## Rpl14 (Large ribosomal subunit protein eL14) in Mus musculus (entries 1 to 292 of 585)

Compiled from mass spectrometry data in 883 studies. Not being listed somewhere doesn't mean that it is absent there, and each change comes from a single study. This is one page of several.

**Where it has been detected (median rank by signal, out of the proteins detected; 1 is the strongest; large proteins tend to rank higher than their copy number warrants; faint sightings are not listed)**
pluripotent stem cells | no. 36 of 7000 (1 study)
MEF cells | no. 43 of 5100 (1 study)
Pfa1 embryonic fibroblasts | no. 27 of 1900 (1 study)
peritoneal macrophages | no. 58 of 6800 (1 study)
BMA3.1A7 cells | no. 53 of 5500 (1 study)
IMG microglial cells | no. 67 of 7700 (2 studies, 56 to 78)
Hepa 1-6 cells | no. 60 of 6100 (2 studies, 52 to 69)
J774A.1 cells | no. 52 of 3200 (2 studies, 28 to 76)
intestinal crypts | no. 58 of 3800 (2 studies, 57 to 60)
leukemia stem cells | no. 75 of 6100 (2 studies, 43 to 110)
cultured microglia | no. 81 of 7000 (1 study)
Paneth cells (Mus musculus with Salmonella enterica) | no. 68 of 4600 (1 study)
intestinal crypt (Paneth cell-enriched) | no. 32 of 1000 (1 study)
small cell lung cancer cells | no. 79 of 5700 (1 study)
CGR8 cells | no. 82 of 6000 (1 study)
hematopoietic progenitor cells | no. 92 of 6600 (1 study)
mini-oocytes | no. 93 of 6000 (1 study)
splenic red pulp macrophages | no. 97 of 6400 (1 study)
GT1-7 cells | no. 75 of 3700 (1 study)
immortalized bone marrow-derived macrophages | no. 82 of 4400 (5 studies, 29 to 1400)
Paneth cells | no. 84 of 4600 (1 study)
tenocytes | no. 110 of 6200 (1 study)
preMegE bone marrow progenitors | no. 91 of 4200 (1 study)
CD8+ T cells | no. 120 of 6500 (15 studies, middle half 80 to 200)
intestinal epithelial cells | no. 120 of 7300 (1 study)
preCFU-E bone marrow progenitors | no. 99 of 4400 (1 study)
Hoxb8 progenitor cells | no. 110 of 4800 (1 study)
C2C12 cells | no. 120 of 6100 (2 studies, 89 to 160)
cardiac outflow tract | no. 130 of 6200 (1 study)
spinal cord macrophages | no. 160 of 8400 (1 study)
stomach | no. 150 of 7700 (3 studies, 99 to 160)
anterior presomitic mesoderm | no. 150 of 7500 (1 study)
thymus | no. 160 of 7800 (3 studies, 140 to 250)
Hoxb8-derived macrophages | no. 130 of 5100 (2 studies, 54 to 200)
Th17 cells | no. 130 of 4600 (2 studies, 80 to 170)
marginal zone B cells | no. 130 of 4900 (1 study)
splenic marginal zone B cells | no. 130 of 4900 (1 study)
dorsal root ganglion | no. 170 of 7900 (3 studies, 160 to 660)
small intestine epithelium | no. 120 of 4200 (2 studies, 78 to 170)
intestinal villus | no. 61 of 1000 (1 study)
cancer-associated fibroblasts | no. 140 of 5500 (1 study)
colon (Mus musculus with Citrobacter rodentium) | no. 130 of 4700 (1 study)
posterior presomitic mesoderm | no. 170 of 7400 (1 study)
embryonic stem cells | no. 140 of 4900 (26 studies, middle half 69 to 240)
primary myoblasts | no. 140 of 5000 (2 studies, 55 to 220)
large intestine | no. 170 of 7300 (1 study)
AML12 cells | no. 120 of 4100 (3 studies, 92 to 460)
paw skin | no. 160 of 6900 (2 studies, 160 to 170)
BV-2 cells | no. 160 of 6000 (5 studies, 47 to 350)
Pfa1 cells | no. 130 of 4100 (1 study)
somites | no. 180 of 7500 (1 study)
γδT17 cells | no. 170 of 6100 (1 study)
embryonic fibroblasts | no. 150 of 4800 (26 studies, middle half 80 to 430)
liver-recruited macrophages | no. 150 of 4600 (1 study)
KP-1 cells | no. 140 of 3600 (1 study)
Neuro-2a cells | no. 160 of 5200 (4 studies, 89 to 770)
prostate | no. 130 of 3100 (2 studies, 89 to 160)
NSC-34 cells | no. 180 of 6300 (1 study)
immortalized macrophages | no. 130 of 3400 (2 studies, 97 to 170)
pancreas | no. 160 of 4800 (4 studies, 36 to 560)
MIN6 cells | no. 180 of 5600 (2 studies)
mast cells | no. 190 of 6600 (1 study)
activated B cells | no. 210 of 7800 (2 studies, 170 to 260)
blood progenitor cells | no. 220 of 8300 (1 study)
hippocampal neurons | no. 210 of 7300 (2 studies)
natural killer cells | no. 170 of 4600 (2 studies, 46 to 290)
head | no. 190 of 5800 (1 study)
retinal progenitor cells | no. 180 of 4700 (1 study)
bone marrow-derived macrophages (Mus musculus with Mycobacterium avium) | no. 120 of 2100 (1 study)
N9 microglia | no. 210 of 6300 (1 study)
small intestine | no. 190 of 5200 (3 studies, 95 to 2500)
MutuDC cells | no. 210 of 6400 (1 study)
cytotoxic T cells | no. 210 of 6600 (5 studies, 170 to 260)
tail tendon | no. 130 of 2300 (1 study)
lung adenocarcinoma cells | no. 200 of 5500 (1 study)
mIMCD-3 cells | no. 190 of 5100 (2 studies, 120 to 260)
CLU177 cells | no. 170 of 4100 (1 study)
T-cell blasts | no. 170 of 4100 (1 study)
RAW264.7 cells | no. 170 of 3800 (6 studies, 37 to 290)
CT26 cells | no. 130 of 2100 (1 study)
gonadal adipose tissue | no. 230 of 6400 (1 study)
fetal liver HSPCs | no. 180 of 3800 (1 study)
pancreatic cancer cells | no. 240 of 7100 (1 study)
lineage-negative bone marrow cells | no. 180 of 4000 (1 study)
RAW264.7 cells (Mus musculus with Streptococcus suis) | no. 160 of 2800 (1 study)
neural progenitor cells | no. 150 of 2400 (3 studies, 68 to 240)
bone marrow | no. 160 of 2600 (5 studies, 29 to 330)
lung tumor-derived cells | no. 130 of 1800 (1 study)
reticulocytes | no. 140 of 2000 (1 study)
distal colon | no. 240 of 6000 (1 study)
bEnd.3 cells | no. 220 of 5300 (2 studies, 78 to 370)
EpH4 cells | no. 130 of 1800 (1 study)
forebrain excitatory neurons | no. 220 of 4700 (1 study)
naive CD8+ T cells | no. 220 of 4700 (2 studies, 200 to 240)
AML cells | no. 240 of 5600 (1 study)
ileum | no. 190 of 3600 (2 studies, 170 to 210)
spleen | no. 250 of 6100 (13 studies, middle half 110 to 450)
gastruloids | no. 230 of 5000 (1 study)
bone marrow pro/pre-B cells | no. 210 of 4200 (1 study)
Y1 cells | no. 190 of 3400 (1 study)
bone marrow inflammatory monocytes | no. 280 of 6700 (1 study)
proximal colon | no. 260 of 5900 (1 study)
calvarial osteoblasts | no. 240 of 4800 (1 study)
alveolar macrophages | no. 220 of 4000 (1 study)
NIH-3T3 cells | no. 220 of 4100 (10 studies, middle half 86 to 270)
mammary tumor cells | no. 180 of 2800 (2 studies, 110 to 260)
bone marrow-derived dendritic cells (Mus musculus with Murine coronavirus) | no. 180 of 2600 (1 study)
C2C12 myotubes | no. 220 of 3700 (4 studies, 120 to 550)
cecal submucosal edema | no. 160 of 2100 (1 study)
Ba/F3 cells | no. 250 of 4900 (3 studies, 160 to 300)
LM3 cells | no. 270 of 5800 (1 study)
T cells | no. 270 of 5100 (4 studies, 51 to 660)
bone marrow-derived dendritic cells | no. 200 of 2900 (2 studies, 190 to 220)
inhibitory forebrain neurons | no. 230 of 3800 (1 study)
oocytes | no. 230 of 3600 (5 studies, 96 to 760)
lymph node fibroblastic reticular cells | no. 200 of 2800 (1 study)
granulosa cells | no. 220 of 3200 (1 study)
peritoneal exudate cells | no. 270 of 4700 (1 study)
pancreatic epithelial cells | no. 290 of 5400 (1 study)
macrophages | no. 290 of 5500 (2 studies, 200 to 380)
muscle stem cells | no. 300 of 5900 (2 studies, 85 to 520)
spleen B cells | no. 300 of 5900 (2 studies)
subcutaneous white adipose tissue | no. 310 of 6100 (3 studies, 250 to 760)
preosteoclasts | no. 300 of 5600 (1 study)
iKras PDAC cells | no. 290 of 5100 (1 study)
lymph node T cells | no. 340 of 7000 (1 study)
neuroblastoma tumor | no. 370 of 8200 (2 studies, 220 to 530)
blastocyst | no. 270 of 4200 (5 studies, 110 to 820)
spermatogonia | no. 330 of 5900 (2 studies, 250 to 400)
primary neurons | no. 310 of 5000 (2 studies, 210 to 410)
cortical neurons | no. 310 of 4900 (9 studies, middle half 240 to 660)
CD4+ T cells | no. 350 of 6100 (9 studies, middle half 320 to 590)
lens | no. 250 of 3100 (2 studies, 190 to 300)
RIL-175 cells | no. 200 of 1900 (1 study)
embryo | no. 330 of 5400 (2 studies, 210 to 450)
bone marrow-derived macrophages | no. 300 of 4300 (12 studies, middle half 180 to 830)
glomerulus | no. 300 of 4200 (5 studies, 28 to 620)
bone marrow monocytes | no. 290 of 4100 (1 study)
cortical projection neurons | no. 170 of 1400 (1 study)
spermatocytes | no. 400 of 7000 (1 study)
3T3-L1 adipocytes | no. 260 of 3000 (1 study)
thoracic aorta | no. 420 of 7900 (1 study)
osteoclasts | no. 280 of 3400 (1 study)
J774A.1 cells (Mus musculus with Mycobacterium smegmatis) | no. 100 of 430 (1 study)
jejunum | no. 330 of 4500 (4 studies, 130 to 600)
LSK hematopoietic stem and progenitor cells | no. 190 of 1500 (1 study)
Hoxb8-derived neutrophils | no. 310 of 3900 (1 study)
kidney glomerulus | no. 460 of 8800 (1 study)
cortical cultures | no. 320 of 4200 (1 study)
induced regulatory T cells | no. 310 of 3800 (1 study)
intestinal organoids | no. 340 of 4600 (3 studies, 69 to 370)
gastric epithelial cells | no. 340 of 4400 (1 study)
cortical cultures (Mus musculus with Human alphaherpesvirus 1) | no. 330 of 4100 (1 study)
skeletal muscle fibers | no. 200 of 1500 (3 studies, 200 to 1100)
calvaria | no. 350 of 4600 (1 study)
intestinal smooth muscle | no. 160 of 960 (1 study)
Th2 cells | no. 450 of 7200 (2 studies, 300 to 600)
MPC3 cells | no. 270 of 2500 (1 study)
C2C12 myoblasts | no. 220 of 1700 (1 study)
cortical GFP-negative cells | no. 340 of 3900 (2 studies, 200 to 480)
pre-B cells | no. 300 of 3000 (2 studies, 230 to 360)
colon crypt stem cells | no. 220 of 1600 (1 study)
oocytes and preimplantation embryos | no. 290 of 2600 (1 study)
E0771 cells | no. 440 of 6000 (1 study)
bone marrow stromal cells | no. 160 of 800 (1 study)
adipose tissue | no. 470 of 6500 (1 study)
colon absorptive progenitor cells | no. 240 of 1600 (1 study)
gonadal white adipocytes | no. 510 of 7600 (1 study)
left atrium | no. 430 of 5300 (2 studies, 270 to 580)
saliva | no. 310 of 2700 (1 study)
aortic root | no. 300 of 2400 (1 study)
cornea (Mus musculus with Homo sapiens) | no. 180 of 830 (1 study)
lung | no. 450 of 5400 (20 studies, middle half 310 to 1100)
right atrium | no. 460 of 5500 (2 studies, 280 to 630)
pancreatic islets | no. 460 of 5500 (7 studies, 67 to 2400)
microglia | no. 470 of 5600 (10 studies, middle half 220 to 710)
colon | no. 360 of 3300 (12 studies, middle half 290 to 900)
nucleus pulposus | no. 420 of 4300 (1 study)
bone marrow neutrophils | no. 400 of 3700 (4 studies, 180 to 740)
skin | no. 340 of 2600 (4 studies, 100 to 640)
glomeruli | no. 660 of 9700 (1 study)
liver | no. 460 of 4800 (90 studies, middle half 330 to 780)
glomerular endothelial cells | no. 430 of 4000 (1 study)
blood myeloid cells | no. 530 of 6000 (1 study)
cecum | no. 440 of 4200 (1 study)
neural stem cells | no. 410 of 3600 (4 studies, 130 to 700)
embryonic cerebral cortex | no. 540 of 6200 (2 studies, 250 to 840)
ileum (Mus musculus with Schistosoma mansoni) | no. 230 of 1100 (1 study)
back skin | no. 420 of 3600 (1 study)
KPK cells | no. 420 of 3700 (1 study)
colon secretory progenitor cells | no. 240 of 1100 (1 study)
forepaw | no. 420 of 3500 (1 study)
activated CD4+ T cells | no. 490 of 4600 (2 studies, 370 to 610)
colon enterocytes | no. 280 of 1500 (1 study)
colon epithelial cells | no. 500 of 4700 (5 studies, 230 to 1700)
testis | no. 480 of 4400 (9 studies, middle half 470 to 790)
lung tumor | no. 520 of 5000 (2 studies, 300 to 750)
cortical thymic epithelial cells | no. 410 of 2900 (1 study)
retina | no. 500 of 4500 (12 studies, middle half 420 to 790)
intestinal dendritic cells | no. 180 of 580 (1 study)
left ventricle | no. 520 of 4700 (6 studies, 320 to 600)
right ventricle | no. 530 of 4800 (4 studies, 310 to 580)
colon tuft cells | no. 220 of 830 (1 study)
pulmonary artery smooth muscle cells | no. 370 of 2200 (1 study)
germinal vesicle oocytes | no. 480 of 3800 (2 studies, 460 to 500)
kidney medullary cells | no. 510 of 4200 (1 study)
naive CD4+ T cells | no. 460 of 3500 (4 studies, 310 to 600)
suprachiasmatic nucleus | no. 310 of 1500 (1 study)
brain endothelial cells | no. 480 of 3700 (6 studies, 330 to 1600)
splenic CD4+ T cells | no. 330 of 1700 (1 study)
colonic mucus | no. 310 of 1500 (1 study)
mesangial cells | no. 480 of 3500 (1 study)
cerebellum | no. 550 of 4500 (10 studies, middle half 370 to 650)
pelvis | no. 650 of 6100 (1 study)
pericytes | no. 590 of 5000 (1 study)
Purkinje cells | no. 430 of 2600 (1 study)
TtT/GF cells | no. 380 of 2000 (1 study)
kidney tubules | no. 660 of 6100 (2 studies, 640 to 690)
peritoneal mast cells | no. 590 of 4700 (1 study)
LLC cells | no. 640 of 5500 (1 study)
dentate gyrus granule cell layer | no. 530 of 3700 (1 study)
forearm bone | no. 700 of 6400 (1 study)
cortical astrocytes | no. 550 of 3900 (2 studies, 510 to 580)
MC3T3 cells | no. 190 of 480 (1 study)
hippocampal CA pyramidal cell layer | no. 550 of 3800 (1 study)
skeletal muscle | no. 520 of 3300 (15 studies, middle half 400 to 810)
lens fiber cells | no. 440 of 2300 (1 study)
brown adipose tissue | no. 580 of 3800 (12 studies, middle half 470 to 710)
dentate gyrus | no. 580 of 3800 (2 studies, 480 to 680)
heart left ventricle | no. 610 of 4200 (5 studies, 200 to 1600)
sciatic nerve | no. 760 of 6400 (5 studies, 410 to 2000)
tibialis anterior muscle | no. 430 of 2000 (3 studies, 180 to 660)
reprogrammed hepatocytes | no. 600 of 3800 (1 study)
cornea | no. 310 of 1000 (2 studies, 160 to 460)
cardiac endothelial cells | no. 450 of 2100 (1 study)
intestine | no. 770 of 6000 (4 studies, 290 to 1100)
hematopoietic stem cells | no. 390 of 1500 (3 studies, 140 to 470)
humerus | no. 160 of 240 (1 study)
embryonic heart ventricle | no. 220 of 500 (1 study)
B16 cells | no. 750 of 5600 (1 study)
skeletal muscle endothelial cells | no. 290 of 810 (1 study)
late 1-cell embryo | no. 740 of 5200 (2 studies, 410 to 1100)
liver endothelial cells | no. 650 of 4100 (1 study)
MII oocytes | no. 620 of 3800 (4 studies, 340 to 1000)
hepatocytes | no. 650 of 3900 (5 studies, 130 to 1700)
primary hepatocytes | no. 730 of 4900 (2 studies, 170 to 1300)
fibroblasts | no. 830 of 6400 (2 studies, 510 to 1200)
periodontal ligament | no. 230 of 500 (1 study)
morula | no. 520 of 2400 (4 studies, 180 to 1800)
kidney | no. 750 of 5100 (25 studies, middle half 490 to 1000)
cortical neurons (Mus musculus with West Nile virus) | no. 750 of 4800 (1 study)
submandibular gland | no. 670 of 3900 (1 study)
spinal cord | no. 620 of 3300 (5 studies, 210 to 830)
8-cell embryo | no. 530 of 2400 (3 studies, 310 to 720)
muscle satellite cells | no. 560 of 2700 (1 study)
cardiomyocytes | no. 470 of 1800 (3 studies, 470 to 690)
blood basophils | no. 680 of 3700 (1 study)
spinal cord neural stem cells | no. 820 of 5400 (1 study)
podocytes | no. 840 of 5500 (2 studies, 380 to 1300)
hepatocellular carcinoma tumor | no. 390 of 1100 (1 study)
kidney (Mus musculus with Mouse kidney parvovirus) | no. 540 of 2100 (1 study)
spinal cord stem cell cultures | no. 830 of 4900 (1 study)
astrocytes | no. 980 of 6800 (2 studies, 930 to 1000)
femur | no. 940 of 6200 (1 study)
epididymal white adipose tissue | no. 840 of 4800 (5 studies, 330 to 2400)
neural retina | no. 950 of 6200 (2 studies, 240 to 1700)
triceps brachii muscle | no. 540 of 2000 (1 study)
kidney cortex | no. 510 of 1800 (1 study)
full-grown oocytes | no. 690 of 3200 (2 studies, 150 to 1200)
frontal cortex | no. 900 of 5400 (2 studies, 670 to 1100)
metaphase II oocytes | no. 500 of 1600 (1 study)
extensor digitorum longus muscle | no. 720 of 3400 (2 studies, 440 to 1000)
lung endothelial cells | no. 380 of 900 (1 study)
B16-F10 cells | no. 1100 of 7400 (1 study)
mixed forebrain culture | no. 740 of 3300 (1 study)
hypothalamus | no. 910 of 5000 (8 studies, middle half 720 to 1200)
heart | no. 790 of 3700 (32 studies, middle half 660 to 1200)
cortex | no. 750 of 3400 (2 studies, 660 to 840)
ear dermis | no. 580 of 2000 (1 study)
gastrocnemius muscle | no. 730 of 3100 (6 studies, 360 to 780)
tendon | no. 630 of 2300 (3 studies, 97 to 2100)
heart endothelial cells | no. 380 of 820 (1 study)
motor cortex | no. 600 of 2100 (1 study)
cortico-hippocampal neurons | no. 830 of 3800 (1 study)
dendritic cells | no. 320 of 560 (1 study)
pancreatic cancer organoids | no. 960 of 5100 (1 study)
late 2-cell embryo | no. 980 of 5200 (2 studies, 640 to 1300)
back skin dermis | no. 590 of 1900 (1 study)
MH22a cells | no. 1100 of 6300 (1 study)
soleus muscle | no. 810 of 3500 (8 studies, middle half 610 to 1200)
cerebral cortex | no. 930 of 4500 (15 studies, middle half 690 to 2100)
hippocampal slice culture | no. 580 of 1800 (1 study)